Title: Tapbp (Tapasin) in Mus musculus (entries 1 to 169 of 338)

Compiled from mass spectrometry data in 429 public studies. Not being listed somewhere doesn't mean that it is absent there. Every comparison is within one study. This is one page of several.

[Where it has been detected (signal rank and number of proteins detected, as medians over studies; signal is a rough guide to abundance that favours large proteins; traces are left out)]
- spinal cord macrophages  rank 180 of 8400 (1 study)
- cecal submucosal edema  rank 110 of 2100 (1 study)
- cortical thymic epithelial cells  rank 130 of 2900 (1 study)
- splenic CD4+ T cells  rank 140 of 1700 (1 study)
- marginal zone B cells  rank 280 of 4900 (1 study)
- splenic marginal zone B cells  rank 280 of 4900 (1 study)
- spleen B cells  rank 310 of 5900 (2 studies, 310 to 320)
- naive CD4+ T cells  rank 250 of 3500 (4 studies, 210 to 300)
- cytotoxic T cells  rank 350 of 6600 (5 studies, 260 to 710)
- naive CD8+ T cells  rank 320 of 4700 (2 studies, 270 to 360)
- CD8+ T cells  rank 410 of 6500 (14 studies, middle half 350 to 550)
- natural killer cells  rank 350 of 4600 (1 study)
- intestinal crypts  rank 320 of 3800 (2 studies, 260 to 390)
- blood myeloid cells  rank 450 of 6000 (1 study)
- preosteoclasts  rank 440 of 5600 (1 study)
- GT1-7 cells  rank 360 of 3700 (1 study)
- bone marrow inflammatory monocytes  rank 490 of 6700 (1 study)
- γδT17 cells  rank 470 of 6100 (1 study)
- T cells  rank 450 of 5100 (4 studies, 330 to 1100)
- splenic red pulp macrophages  rank 510 of 6400 (1 study)
- hepatocellular carcinoma tumor  rank 220 of 1100 (1 study)
- lineage-negative bone marrow cells  rank 430 of 4000 (1 study)
- B cells  rank 530 of 6000 (3 studies, 310 to 2400)
- activated B cells  rank 610 of 7800 (2 studies, 600 to 620)
- AML cells  rank 520 of 5600 (1 study)
- bone marrow-derived dendritic cells (Mus musculus with Murine coronavirus)  rank 370 of 2600 (1 study)
- lung endothelial cells  rank 230 of 900 (1 study)
- T-cell blasts  rank 500 of 4100 (1 study)
- CD4+ T cells  rank 640 of 6100 (9 studies, middle half 490 to 850)
- MutuDC cells  rank 670 of 6400 (1 study)
- liver-recruited macrophages  rank 590 of 4600 (1 study)
- induced regulatory T cells  rank 530 of 3800 (1 study)
- cultured microglia  rank 730 of 7000 (1 study)
- peritoneal macrophages  rank 780 of 6800 (1 study)
- thymus  rank 850 of 7800 (3 studies, 500 to 1200)
- J774A.1 cells  rank 750 of 5900 (1 study)
- adipose tissue  rank 780 of 6500 (1 study)
- bone marrow-derived dendritic cells  rank 520 of 2900 (2 studies, 450 to 600)
- liver endothelial cells  rank 630 of 4100 (1 study)
- hematopoietic progenitor cells  rank 810 of 6600 (1 study)
- activated CD4+ T cells  rank 680 of 4600 (2 studies, 570 to 790)
- bone marrow monocytes  rank 650 of 4100 (1 study)
- Th17 cells  rank 690 of 4600 (2 studies, 540 to 840)
- activated splenocytes  rank 740 of 5000 (1 study)
- kidney glomerulus  rank 990 of 8800 (1 study)
- peritoneal exudate cells  rank 740 of 4700 (1 study)
- bone marrow-derived macrophages  rank 650 of 3600 (13 studies, middle half 470 to 1000)
- subcutaneous white adipose tissue  rank 860 of 6100 (3 studies, 640 to 2000)
- cerebral microvessels  rank 550 of 2300 (1 study)
- gonadal white adipocytes  rank 1000 of 7600 (1 study)
- leukemia stem cells  rank 910 of 6100 (2 studies, 850 to 960)
- calvaria  rank 800 of 4600 (1 study)
- Th2 cells  rank 1000 of 7200 (2 studies, 460 to 1500)
- colon (Mus musculus with Citrobacter rodentium)  rank 820 of 4700 (1 study)
- ileum  rank 930 of 6100 (1 study)
- spleen  rank 980 of 6300 (12 studies, middle half 580 to 1300)
- lymph node T cells  rank 1000 of 7000 (1 study)
- skeletal muscle endothelial cells  rank 380 of 810 (1 study)
- RAW264.7 cells  rank 940 of 4900 (5 studies, 840 to 1300)
- peritoneal mast cells  rank 920 of 4700 (1 study)
- forearm bone  rank 1100 of 6400 (1 study)
- osteoclasts  rank 830 of 3400 (1 study)
- hepatocytes  rank 1200 of 7100 (2 studies, 550 to 2000)
- kidney abscess (Mus musculus with Staphylococcus aureus)  rank 680 of 2100 (1 study)
- tendon  rank 910 of 3600 (1 study)
- heart endothelial cells  rank 430 of 820 (1 study)
- femur  rank 1200 of 6200 (1 study)
- monocytic MDSCs  rank 660 of 1900 (1 study)
- lung neutrophils  rank 970 of 4000 (2 studies, 920 to 1000)
- pelvis  rank 1200 of 6100 (1 study)
- jejunum  rank 1300 of 7600 (2 studies, 1100 to 1600)
- bone marrow  rank 1000 of 4400 (4 studies, 870 to 1300)
- activated T cells  rank 760 of 2300 (1 study)
- Hepa 1-6 cells  rank 1400 of 7800 (1 study)
- microglia  rank 1200 of 5600 (10 studies, middle half 1000 to 1800)
- epididymal white adipose tissue  rank 1100 of 4800 (5 studies, 910 to 1700)
- bone marrow pro/pre-B cells  rank 1100 of 4200 (1 study)
- subcutaneous adipose tissue  rank 1300 of 6200 (2 studies, 1200 to 1400)
- preMegE bone marrow progenitors  rank 1100 of 4200 (1 study)
- lung  rank 1300 of 5400 (18 studies, middle half 1000 to 1800)
- blood basophils  rank 1100 of 3700 (1 study)
- small intestine  rank 1300 of 6000 (2 studies, 860 to 1800)
- abscess interface (Mus musculus with Staphylococcus aureus)  rank 820 of 2200 (1 study)
- immortalized bone marrow-derived macrophages  rank 1100 of 4300 (4 studies, 930 to 1300)
- colon  rank 1100 of 3700 (10 studies, middle half 850 to 1700)
- podocytes  rank 1300 of 5500 (2 studies, 1100 to 1600)
- Hoxb8 progenitor cells  rank 1200 of 4800 (1 study)
- bone marrow neutrophils  rank 1200 of 4000 (3 studies, 790 to 1200)
- liver sinusoidal endothelial cells  rank 1500 of 6500 (1 study)
- visceral adipose tissue  rank 1500 of 6300 (2 studies, 1300 to 1700)
- preCFU-E bone marrow progenitors  rank 1200 of 4400 (1 study)
- skin fibroblasts  rank 1400 of 5400 (1 study)
- alveolar macrophages  rank 1200 of 4000 (1 study)
- pericytes  rank 1300 of 5000 (1 study)
- lung tumor  rank 1300 of 5000 (2 studies, 500 to 2200)
- intestine  rank 1500 of 6000 (4 studies, 1200 to 4500)
- glomerular endothelial cells  rank 1200 of 4000 (1 study)
- Y1 cells  rank 1200 of 3400 (1 study)
- Hoxb8-derived neutrophils  rank 1200 of 3900 (1 study)
- sublingual gland  rank 1200 of 3900 (1 study)
- intestinal epithelial cells  rank 1800 of 7300 (1 study)
- thoracic aorta  rank 1800 of 7900 (1 study)
- immortalized macrophages  rank 1200 of 3400 (2 studies, 750 to 1700)
- bone marrow-derived macrophages (Mus musculus with Mycobacterium avium)  rank 960 of 2100 (1 study)
- macrophages  rank 1600 of 5500 (2 studies, 700 to 2400)
- N9 microglia  rank 1700 of 6300 (1 study)
- sperm  rank 1400 of 4200 (3 studies, 960 to 1700)
- intestinal villus  rank 680 of 1000 (1 study)
- BV-2 cells  rank 1700 of 6000 (5 studies, 970 to 2800)
- small intestine epithelium  rank 1400 of 4200 (2 studies, 580 to 2200)
- glomeruli  rank 2200 of 9700 (1 study)
- proximal colon  rank 1700 of 5900 (1 study)
- gastric epithelial cells  rank 1500 of 4400 (1 study)
- IMG microglial cells  rank 2100 of 7700 (2 studies, 1300 to 2900)
- kidney (Mus musculus with Mouse kidney parvovirus)  rank 1100 of 2100 (1 study)
- bEnd.3 cells  rank 1700 of 5300 (2 studies, 1300 to 2100)
- synovial fluid cells  rank 1400 of 3100 (1 study)
- distal colon  rank 1900 of 6000 (1 study)
- C2C12 cells  rank 1900 of 6100 (2 studies, 1500 to 2300)
- LM3 cells  rank 1900 of 5800 (1 study)
- gonadal adipose tissue  rank 2000 of 6400 (1 study)
- fetal liver HSPCs  rank 1500 of 3800 (1 study)
- pulmonary artery smooth muscle cells  rank 1200 of 2200 (1 study)
- colon epithelium (Mus musculus with Citrobacter rodentium)  rank 2000 of 6300 (1 study)
- brain endothelial cells  rank 1500 of 3700 (6 studies, 440 to 1900)
- BMA3.1A7 cells  rank 1900 of 5500 (1 study)
- liver  rank 1800 of 5100 (72 studies, middle half 1600 to 2400)
- colon epithelial cells  rank 1800 of 4700 (5 studies, 990 to 3300)
- submandibular gland  rank 1600 of 3900 (1 study)
- nucleus pulposus  rank 1700 of 4300 (1 study)
- dorsal root ganglion macrophages  rank 1100 of 1900 (1 study)
- fibroblasts  rank 2100 of 6400 (2 studies, 1700 to 2600)
- cecum  rank 1700 of 4200 (1 study)
- lymph node fibroblastic reticular cells  rank 1400 of 2800 (1 study)
- saliva  rank 1400 of 2700 (1 study)
- Neuro-2a cells  rank 2300 of 6900 (3 studies, 2300 to 3800)
- Pfa1 embryonic fibroblasts  rank 1500 of 2800 (1 study)
- superior mesenteric artery  rank 1400 of 2400 (1 study)
- skin  rank 1500 of 2700 (3 studies, 1100 to 3700)
- Ba/F3 cells  rank 2100 of 5300 (2 studies, 1300 to 2900)
- hepatoma cells  rank 2700 of 8600 (1 study)
- mesangial cells  rank 1700 of 3500 (1 study)
- aorta  rank 1900 of 4400 (3 studies, 1900 to 2500)
- pancreatic islets  rank 2300 of 5900 (5 studies, 730 to 3300)
- MEF cells  rank 2100 of 5100 (1 study)
- MIN6 cells  rank 2700 of 8300 (1 study)
- calvarial osteoblasts  rank 2100 of 4800 (1 study)
- Hoxb8-FL cells  rank 1500 of 2600 (1 study)
- embryonic fibroblasts  rank 2500 of 6900 (7 studies, 1000 to 4700)
- muscle-tendon junction  rank 1800 of 3400 (1 study)
- brown adipose tissue  rank 2200 of 4700 (7 studies, 1400 to 2700)
- heart left ventricle  rank 2300 of 5100 (1 study)
- spleen T cells  rank 1900 of 3300 (1 study)
- circle of Willis  rank 2100 of 4000 (1 study)
- right atrium  rank 2500 of 5500 (2 studies, 1900 to 3200)
- cortical astrocytes  rank 2800 of 6500 (1 study)
- left atrium  rank 2500 of 5300 (2 studies, 1900 to 3200)
- reprogrammed hepatocytes  rank 2200 of 3800 (1 study)
- dorsal root ganglion  rank 3300 of 8800 (2 studies, 2800 to 3900)
- kidney  rank 2700 of 5700 (13 studies, middle half 2200 to 3400)
- astrocytes  rank 3000 of 6800 (2 studies, 1800 to 4200)
- Paneth cells  rank 2500 of 4600 (1 study)
- ML-1 cells  rank 3000 of 7000 (1 study)
- alveolar type 2 cells  rank 2200 of 3700 (1 study)
- ovary  rank 3100 of 6900 (2 studies, 2800 to 3300)
- intestinal organoids  rank 2700 of 5300 (2 studies, 2400 to 3000)
- Paneth cells (Mus musculus with Salmonella enterica)  rank 2500 of 4600 (1 study)
- C2C12 myotubes  rank 2300 of 3800 (3 studies, 160 to 2500)
- forebrain  rank 3300 of 7600 (1 study)